## Gallus gallus AFABP – Adipocyte-type fatty acid-binding protein [A0A1D5NYF3]

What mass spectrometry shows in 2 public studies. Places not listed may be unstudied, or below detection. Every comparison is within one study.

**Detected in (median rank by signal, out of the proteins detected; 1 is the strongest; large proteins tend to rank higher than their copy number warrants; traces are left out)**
- chondrogenic micromass culture — no. 740 of 5900 (1 study)
- breast muscle — no. 870 of 1300 (1 study)

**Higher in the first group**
- chondrogenic micromass cultures from chicken embryonic limb bud chondroprogenitor cells | day 15 vs day 1 of chondrogenic culture | 6.7x (n=3)